## SF3B1 – Splicing factor 3b subunit 1 in Equus caballus

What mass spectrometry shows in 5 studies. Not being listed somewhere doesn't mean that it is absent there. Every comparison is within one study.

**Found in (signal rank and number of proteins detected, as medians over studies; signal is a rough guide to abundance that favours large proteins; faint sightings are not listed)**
- myofibroblasts	#520 of 3200 (1 study)
- endometrium	#480 of 2000 (1 study)
- deep digital flexor tendon	#1000 of 3900 (1 study)
- superficial digital flexor tendon	#1200 of 4600 (1 study)
- common digital extensor tendon	#1200 of 3800 (1 study)
- right ventricle	#1700 of 4600 (1 study)
- right atrium	#1700 of 4800 (1 study)
- left ventricle	#1800 of 4500 (1 study)
- articular cartilage	#1500 of 3000 (1 study)
- left atrium	#1900 of 4500 (1 study)